Minor teichoic acid biosynthesis protein GgaB (ggaB) in Bacillus subtilis

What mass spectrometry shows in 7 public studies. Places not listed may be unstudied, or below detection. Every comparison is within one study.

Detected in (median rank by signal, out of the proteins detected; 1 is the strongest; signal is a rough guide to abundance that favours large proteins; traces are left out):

pellicle biofilm [no. 890 of 2500 (1 study)]
cultured cells [no. 820 of 1700 (6 studies, 670 to 1400)]

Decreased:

Bacillus subtilis PY79 wild-type cells; 3% ethanol (60 min) vs untreated: 17x (n=3)
Bacillus subtilis PY79 cells with clean deletion of rsbRA-rsbS and all other stressosome components; 3% ethanol (60 min) vs untreated, in stressosome deletion strain: 12x (n=3)
Bacillus subtilis PY79 cells with stop codons in rsbRA and rsbS and deletion of other stressosome components; 3% ethanol (60 min) vs untreated, in rsbRA/rsbS stop-codon strain: 8.3x (n=3)
Bacillus subtilis cultures grown in LB medium at 37 °C; 15 min at 54 °C vs before heat shock, wild type: 3.1x (n=3)
Bacillus subtilis cultures grown in LB medium at 37 °C; 30 min at 54 °C vs before heat shock, wild type: 5.5x (n=3)
Bacillus subtilis cultures grown in LB medium at 37 °C; 60 min at 54 °C vs before heat shock, wild type: 6.1x (n=3)
pellicle biofilm of Bacillus subtilis NCIB 3610; 20 h vs 8 h of biofilm growth: 1.7x (n=3)
pellicle biofilm of Bacillus subtilis NCIB 3610; 32 h vs 8 h of biofilm growth: 2.5x (n=3)